Molybdenum cofactor synthesis 1 (Mocs1) in Rattus norvegicus

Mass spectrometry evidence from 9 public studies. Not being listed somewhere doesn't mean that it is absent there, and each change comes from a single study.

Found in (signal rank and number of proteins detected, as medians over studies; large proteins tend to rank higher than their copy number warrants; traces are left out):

glomerulus — #920 of 6200 (1 study)
liver — #2100 of 5900 (2 studies, 1800 to 2500)
NR8383 cells — #2200 of 6000 (1 study)
kidney tubules — #2200 of 5900 (1 study)
bone marrow mesenchymal stromal cells — #3200 of 7300 (1 study)
heart — #3100 of 6400 (3 studies, 2900 to 4600)
kidney — #4000 of 7600 (2 studies, 3100 to 4900)

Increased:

angiotumoroids of primary rat breast tumor cells co-cultured with adipose-derived microvascular fragments in low-attachment culture vs spheroids of primary rat breast tumor cells grown in low-attachment culture | angiotumoroid (tumor cells plus microvascular fragments) vs tumor cell spheroid | quantified only in Angiotumoroid (n=4)

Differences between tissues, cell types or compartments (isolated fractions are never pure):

Rattus norvegicus | tubules vs glomeruli, after ex vivo perifusion | 4.6x lower (n=3)